Proteome of human MCF7 breast adenocarcinoma cells after 24 h in serum-free medium (1 to 348 of 1742)

MCF7 is an oestrogen receptor-positive breast adenocarcinoma cell line with luminal epithelial features. These are the untreated control cells from a study testing whether the gut microbial metabolites sodium butyrate, inosine and nisin slow breast cancer cell growth. The cells were kept for 24 h in DMEM without fetal bovine serum. Floating and adherent cells were then pooled and lysed whole for label-free proteomics.

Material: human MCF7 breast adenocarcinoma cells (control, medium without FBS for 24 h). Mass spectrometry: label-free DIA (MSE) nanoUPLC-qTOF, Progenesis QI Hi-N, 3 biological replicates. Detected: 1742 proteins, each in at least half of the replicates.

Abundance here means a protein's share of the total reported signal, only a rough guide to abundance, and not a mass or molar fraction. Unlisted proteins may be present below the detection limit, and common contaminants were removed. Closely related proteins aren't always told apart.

1. GAPDH [P04406] — 28000 ppm
2. ALDOA [P04075] — 13000 ppm
3. KRT8 [P05787] — 11000 ppm
4. PKM [P14618] — 10000 ppm
5. H4C1 [P62805] — 9800 ppm
6. YWHAZ [P63104] — 8800 ppm
7. KRT18 [P05783] — 8700 ppm
8. H2AC20/H2AC18 [Q16777] — 8700 ppm
9. HSP90AA1/XPNPEP3 [P07900] — 8500 ppm
10. EEF1A1/EEF1A1P5 [P68104] — 8300 ppm
11. PFN1 [P07737] — 7900 ppm
12. ACTG1/ACTB [P63261] — 7800 ppm
13. ENO1 [P06733] — 7700 ppm
14. HSP90AB1 [P08238] — 7700 ppm
15. HSPA1A/HSPA1B [P0DMV8] — 7600 ppm
16. CFL1 [P23528] — 6800 ppm
17. HSPA8 [P11142] — 5900 ppm
18. UGDH [O60701] — 5900 ppm
19. KRT19/KRT37/KRT38 [P08727] — 5800 ppm
20. TKT [P29401] — 5700 ppm
21. LMAN2 [Q12907] — 5700 ppm
22. PPIA [P62937] — 5500 ppm
23. H2BC17/H2BC11/H2BC3/… [P23527] — 5300 ppm
24. NPM1 [P06748] — 5100 ppm
25. TXN [P10599] — 5000 ppm
26. TPI1 [P60174] — 5000 ppm
27. EEF2 [P13639] — 5000 ppm
28. S100A11 [P31949] — 4800 ppm
29. DBI [P07108] — 4500 ppm
30. HSPB1 [P04792] — 4400 ppm
31. PGK1 [P00558] — 4400 ppm
32. RPLP2 [P05387] — 4400 ppm
33. CTSD [P07339] — 4300 ppm
34. MIF [P14174] — 4200 ppm
35. PRDX1 [Q06830] — 4200 ppm
36. EEF1A2 [Q05639] — 4100 ppm
37. HSPA5 [P11021] — 3800 ppm
38. RPS27A [P62979] — 3600 ppm
39. HNRNPK [P61978] — 3600 ppm
40. HNRNPA2B1 [P22626] — 3500 ppm
41. H3C15 [Q71DI3] — 3300 ppm
42. PPIB [P23284] — 3200 ppm
43. RAN [P62826] — 3100 ppm
44. TUBB4B [P68371] — 3000 ppm
45. LDHA [P00338] — 3000 ppm
46. YWHAE [P62258] — 2900 ppm
47. TPM4 [P67936] — 2800 ppm
48. LXN [Q9BS40] — 2700 ppm
49. PEBP1 [P30086] — 2700 ppm
50. HNRNPA1/HNRNPA1L2/HNRNPA1L3 [P09651] — 2700 ppm
51. ATP5F1B [P06576] — 2600 ppm
52. FBXO43 [Q4G163] — 2600 ppm
53. SLC25A5/SLC25A31 [P05141] — 2600 ppm
54. AGR2 [O95994] — 2600 ppm
55. CANX [P27824] — 2500 ppm
56. PGD [P52209] — 2400 ppm
57. FBP1 [P09467] — 2400 ppm
58. RPS2 [P15880] — 2400 ppm
59. G6PD [P11413] — 2400 ppm
60. RPS3 [P23396] — 2400 ppm
61. TUBB3 [Q13509] — 2400 ppm
62. RPS3A [P61247] — 2300 ppm
63. KDR [P35968] — 2200 ppm
64. MTDH [Q86UE4] — 2200 ppm
65. MDH2 [P40926] — 2200 ppm
66. NCL [P19338] — 2200 ppm
67. REV1 [Q9UBZ9] — 2200 ppm
68. TPT1 [P13693] — 2200 ppm
69. CCDC136 [Q96JN2] — 2200 ppm
70. CLIC1/CLIC2 [O00299] — 2200 ppm
71. FKBP4 [Q02790] — 2100 ppm
72. YWHAB [P31946] — 2100 ppm
73. P4HB [P07237] — 2100 ppm
74. PRDX2 [P32119] — 2100 ppm
75. NME2 [P22392] — 2100 ppm
76. RPL18 [Q07020] — 2000 ppm
77. RPS7 [P62081] — 2000 ppm
78. RPSA [P08865] — 2000 ppm
79. CLTC [Q00610] — 2000 ppm
80. CA2 [P00918] — 2000 ppm
81. CALM1/CALM2/CALM3 [P0DP23] — 2000 ppm
82. RPS12 [P25398] — 2000 ppm
83. RPS25 [P62851] — 2000 ppm
84. TAGLN2/TAGLN3 [P37802] — 2000 ppm
85. GPI [P06744] — 2000 ppm
86. CALR [P27797] — 2000 ppm
87. S100P [P25815] — 2000 ppm
88. MDH1 [P40925] — 2000 ppm
89. HNRNPU [Q00839] — 2000 ppm
90. PGAM1 [P18669] — 2000 ppm
91. RACK1 [P63244] — 1900 ppm
92. FLNA [A0A7P0NMY4] — 1900 ppm
93. EEF1D [P29692] — 1900 ppm
94. RPL17 [P18621] — 1900 ppm
95. IGSF9B [Q9UPX0] — 1900 ppm
96. PTGES3 [Q15185] — 1900 ppm
97. HMGB1/HMGB1P1 [P09429] — 1900 ppm
98. RPL7A [P62424] — 1900 ppm
99. HNRNPC [P07910] — 1900 ppm
100. ATP5F1A [P25705] — 1900 ppm
101. PRDX6 [P30041] — 1900 ppm
102. TFF1 [P04155] — 1800 ppm
103. ARF3/ARF1 [P61204] — 1800 ppm
104. ANXA2 [P07355] — 1800 ppm
105. ACTN3 [Q08043] — 1800 ppm
106. RPL13 [P26373] — 1800 ppm
107. LGALS3 [P17931] — 1800 ppm
108. HSP90B1 [P14625] — 1800 ppm
109. VCP [P55072] — 1800 ppm
110. H1-5 [P16401] — 1800 ppm
111. SET [Q01105] — 1800 ppm
112. EIF5A/EIF5AL1/EIF5A2 [P63241] — 1800 ppm
113. RPL7 [P18124] — 1700 ppm
114. NHERF1 [O14745] — 1700 ppm
115. EEF1B2 [P24534] — 1700 ppm
116. RPS14 [P62263] — 1700 ppm
117. HSPA9 [P38646] — 1700 ppm
118. RPS10/RPS10P5 [P46783] — 1700 ppm
119. EIF3M [Q7L2H7] — 1700 ppm
120. RPL12 [P30050] — 1700 ppm
121. EEF1G [P26641] — 1700 ppm
122. RPS13 [P62277] — 1600 ppm
123. LMNA [P02545] — 1600 ppm
124. RPS5 [P46782] — 1600 ppm
125. RPS21 [P63220] — 1600 ppm
126. COL4A2 [P08572] — 1600 ppm
127. RAB7A [P51149] — 1600 ppm
128. PRKCSH [P14314] — 1600 ppm
129. RPS19 [P39019] — 1600 ppm
130. CCT4 [P50991] — 1600 ppm
131. NIN [Q8N4C6] — 1600 ppm
132. PARK7 [Q99497] — 1600 ppm
133. RPL14 [P50914] — 1600 ppm
134. TRIM28 [Q13263] — 1600 ppm
135. YWHAQ [P27348] — 1500 ppm
136. GDI2 [P50395] — 1500 ppm
137. SFN [P31947] — 1500 ppm
138. RPS4X [P62701] — 1500 ppm
139. BLVRB [P30043] — 1500 ppm
140. S100A13 [Q99584] — 1500 ppm
141. RPS18 [P62269] — 1500 ppm
142. PCBP1 [Q15365] — 1500 ppm
143. PDIA6 [Q15084] — 1500 ppm
144. RPS16 [P62249] — 1500 ppm
145. RPL8 [P62917] — 1500 ppm
146. RASSF5 [Q8WWW0] — 1500 ppm
147. CSTB [P04080] — 1500 ppm
148. RPL30 [P62888] — 1500 ppm
149. ZNF536 [O15090] — 1500 ppm
150. C1QBP [Q07021] — 1500 ppm
151. H1-0 [P07305] — 1500 ppm
152. SRSF1 [Q07955] — 1400 ppm
153. TRAPPC9 [Q96Q05] — 1400 ppm
154. RPS8 [P62241] — 1400 ppm
155. GSN [P06396] — 1400 ppm
156. COPB1 [P53618] — 1400 ppm
157. PA2G4 [Q9UQ80] — 1400 ppm
158. ERO1A/ERO1B [Q96HE7] — 1400 ppm
159. HMGB2 [P26583] — 1400 ppm
160. RPS9 [P46781] — 1400 ppm
161. RPS15A [P62244] — 1400 ppm
162. HMGN1 [P05114] — 1400 ppm
163. RPL26/RPL26L1 [P61254] — 1400 ppm
164. RDX [P35241] — 1300 ppm
165. CCT2 [P78371] — 1300 ppm
166. RPL27A [P46776] — 1300 ppm
167. COPG2 [Q9UBF2] — 1300 ppm
168. RPL15 [P61313] — 1300 ppm
169. PDIA4 [P13667] — 1300 ppm
170. ARHGDIA [P52565] — 1300 ppm
171. RPL22 [P35268] — 1300 ppm
172. PSMB5 [P28074] — 1300 ppm
173. SRRT [Q9BXP5] — 1300 ppm
174. ANP32A/ANP32CP [P39687] — 1300 ppm
175. CBX3 [Q13185] — 1300 ppm
176. TMC8 [Q8IU68] — 1300 ppm
177. DYNC2I1 [H7C022] — 1300 ppm
178. ANKRD27 [Q96NW4] — 1300 ppm
179. HNRNPA3 [P51991] — 1300 ppm
180. RPL35 [P42766] — 1300 ppm
181. PRDX5 [P30044] — 1300 ppm
182. UBA1 [P22314] — 1300 ppm
183. EIF4A3 [P38919] — 1300 ppm
184. RPN1 [P04843] — 1300 ppm
185. PCBP2 [Q15366] — 1300 ppm
186. H2AZ1/H2AZ2 [P0C0S5] — 1200 ppm
187. H3C1 [P68431] — 1200 ppm
188. TUBA1C [Q9BQE3] — 1200 ppm
189. STIP1 [P31948] — 1200 ppm
190. RPL4 [P36578] — 1200 ppm
191. DSTN [P60981] — 1200 ppm
192. PSME1 [Q06323] — 1200 ppm
193. ACTN4 [O43707] — 1200 ppm
194. TUFM [P49411] — 1200 ppm
195. STARD10 [Q9Y365] — 1200 ppm
196. RPL13A/RPL13AP3 [P40429] — 1200 ppm
197. H2AC6/H2AC4/H2AC11/… [Q93077] — 1200 ppm
198. DDX5 [P17844] — 1200 ppm
199. RPL29 [P47914] — 1200 ppm
200. GRIN2B [Q13224] — 1200 ppm
201. RPS27/RPS27L [P42677] — 1200 ppm
202. CEP104 [O60308] — 1200 ppm
203. MANF [P55145] — 1200 ppm
204. RPL11 [P62913] — 1200 ppm
205. SYNCRIP [O60506] — 1200 ppm
206. RPL19 [P84098] — 1200 ppm
207. MACROH2A1/MACROH2A2 [O75367] — 1200 ppm
208. PTBP1 [P26599] — 1200 ppm
209. RPL36 [Q9Y3U8] — 1200 ppm
210. YBX1 [P67809] — 1200 ppm
211. CAGE1 [Q8TC20] — 1200 ppm
212. HCFC1 [P51610] — 1200 ppm
213. FUS [P35637] — 1100 ppm
214. TPD52L1 [Q16890] — 1100 ppm
215. VAPB [O95292] — 1100 ppm
216. XRCC6 [P12956] — 1100 ppm
217. HNRNPD [Q14103] — 1100 ppm
218. RPL23A [P62750] — 1100 ppm
219. PAPPA [Q13219] — 1100 ppm
220. HNRNPR [O43390] — 1100 ppm
221. RPL9 [P32969] — 1100 ppm
222. CCT5 [P48643] — 1100 ppm
223. EIF4H [Q15056] — 1100 ppm
224. GSTM3 [P21266] — 1100 ppm
225. RPL28 [P46779] — 1100 ppm
226. FLT1 [P17948] — 1100 ppm
227. CD63 [P08962] — 1100 ppm
228. ATP2A1 [O14983] — 1100 ppm
229. NACA [E9PAV3] — 1100 ppm
230. SFPQ [P23246] — 1100 ppm
231. YWHAG [P61981] — 1100 ppm
232. CRABP2 [P29373] — 1100 ppm
233. EIF4A1 [P60842] — 1100 ppm
234. AHCY [P23526] — 1100 ppm
235. MSH6 [P52701] — 1100 ppm
236. RPL18A [Q02543] — 1100 ppm
237. ALYREF [Q86V81] — 1100 ppm
238. NAA15 [Q9BXJ9] — 1000 ppm
239. CPNE3 [O75131] — 1000 ppm
240. DHX9 [Q08211] — 1000 ppm
241. HNRNPM [P52272] — 1000 ppm
242. CCT3 [P49368] — 1000 ppm
243. XRCC5 [P13010] — 1000 ppm
244. RPS11 [P62280] — 1000 ppm
245. NANS [Q9NR45] — 1000 ppm
246. COL11A1 [P12107] — 1000 ppm
247. SNX1 [Q13596] — 1000 ppm
248. SRP9 [P49458] — 1000 ppm
249. KIF1B [O60333] — 1000 ppm
250. HSD17B10 [Q99714] — 1000 ppm
251. HINT1 [P49773] — 1000 ppm
252. UBA52 [P62987] — 1000 ppm
253. ZNF879 [B4DU55] — 1000 ppm
254. HNRNPF [P52597] — 1000 ppm
255. SERPINH1 [P50454] — 1000 ppm
256. TRIP11 [Q15643] — 1000 ppm
257. IFT81 [Q8WYA0] — 1000 ppm
258. HNRNPAB [D6RD18] — 990 ppm
259. PRMT1 [Q99873] — 990 ppm
260. RPL3 [P39023] — 980 ppm
261. LRRC59 [Q96AG4] — 980 ppm
262. ATIC [P31939] — 980 ppm
263. PKLR [P30613] — 970 ppm
264. SRSF3 [P84103] — 970 ppm
265. RPS24 [P62847] — 970 ppm
266. YARS1 [P54577] — 960 ppm
267. PSMB4 [P28070] — 960 ppm
268. SNRPD2 [P62316] — 960 ppm
269. PDIA3 [P30101] — 950 ppm
270. HSPD1 [P10809] — 950 ppm
271. EZR [P15311] — 950 ppm
272. AGPAT5 [Q9NUQ2] — 950 ppm
273. RPS23 [P62266] — 940 ppm
274. MYH9 [P35579] — 940 ppm
275. SH3BGRL [O75368] — 940 ppm
276. SNRPD3 [P62318] — 940 ppm
277. NONO [Q15233] — 930 ppm
278. RPL23 [P62829] — 930 ppm
279. SF3A1 [Q15459] — 930 ppm
280. UBE2V1 [Q13404] — 920 ppm
281. TNC [P24821] — 920 ppm
282. MPDZ [O75970] — 910 ppm
283. CAPN1 [P07384] — 910 ppm
284. RAB11FIP1 [Q6WKZ4] — 910 ppm
285. RPL24 [P83731] — 910 ppm
286. SLC25A24 [Q6NUK1] — 910 ppm
287. DECR1 [Q16698] — 900 ppm
288. SNRPD1 [P62314] — 900 ppm
289. MGST1 [P10620] — 900 ppm
290. ILF2 [Q12905] — 890 ppm
291. PCNA [P12004] — 890 ppm
292. ETFB [P38117] — 890 ppm
293. CCT8 [P50990] — 890 ppm
294. MYL12B/MYL12A/MYL9 [O14950] — 880 ppm
295. DAAM1 [Q9Y4D1] — 880 ppm
296. ACLY [P53396] — 870 ppm
297. ASAP1 [Q9ULH1] — 870 ppm
298. ACTR3 [P61158] — 870 ppm
299. MTHFD1 [P11586] — 870 ppm
300. RPL6 [Q02878] — 870 ppm
301. DUT [P33316] — 860 ppm
302. PSMA6 [P60900] — 860 ppm
303. FLNB [A0A804HL72] — 860 ppm
304. RAB14 [P61106] — 850 ppm
305. PSMB1 [P20618] — 850 ppm
306. NUDT5 [Q9UKK9] — 850 ppm
307. CORO1B [Q9BR76] — 850 ppm
308. ANXA5 [P08758] — 850 ppm
309. GANAB [Q14697] — 850 ppm
310. EPS8L2 [Q9H6S3] — 850 ppm
311. HSPE1 [P61604] — 840 ppm
312. BTF3 [P20290] — 840 ppm
313. CAP1 [Q01518] — 840 ppm
314. TXNDC5 [Q8NBS9] — 830 ppm
315. PSMB6 [P28072] — 830 ppm
316. ERP29 [P30040] — 820 ppm
317. CLTB [P09497] — 820 ppm
318. LMNB1 [P20700] — 820 ppm
319. CTTN [Q14247] — 810 ppm
320. ETFA [P13804] — 810 ppm
321. ILF3 [Q12906] — 810 ppm
322. UBE2L3/UBE2L5 [P68036] — 810 ppm
323. H1-10 [Q92522] — 810 ppm
324. KARS1 [Q15046] — 800 ppm
325. PSMA1 [P25786] — 800 ppm
326. UQCRC2 [P22695] — 800 ppm
327. HNRNPL [P14866] — 800 ppm
328. RPL5 [P46777] — 790 ppm
329. PRPF6 [O94906] — 790 ppm
330. CCT7 [Q99832] — 780 ppm
331. SSB [P05455] — 780 ppm
332. ATP1A1 [P05023] — 780 ppm
333. RPS6 [P62753] — 780 ppm
334. RPL10 [P27635] — 780 ppm
335. TPD52L2 [O43399] — 770 ppm
336. HSP90AB4P [Q58FF6] — 760 ppm
337. APEX1 [P27695] — 760 ppm
338. CAPNS1 [P04632] — 760 ppm
339. ANXA4 [P09525] — 760 ppm
340. UBE2N [P61088] — 760 ppm
341. RPL10A [P62906] — 750 ppm
342. PFN2 [P35080] — 750 ppm
343. FASN [A0A0U1RRG3] — 750 ppm
344. FUBP1 [Q96AE4] — 750 ppm
345. TOMM70 [O94826] — 750 ppm
346. AARS1 [P49588] — 750 ppm
347. CEP170/CEP170P1 [Q5SW79] — 740 ppm
348. NOP2 [P46087] — 740 ppm

Glycolytic enzymes lead the list, with GAPDH, ALDOA, PKM, ENO1, TPI1 and PGK1 near the top. Alongside them sit the simple-epithelium keratins 8, 18 and 19, which fit the luminal epithelial origin of MCF7. Histones, HSP90 and HSP70 chaperones, and translation elongation factors make up much of the rest of the most abundant proteins, as is typical for cultured cells.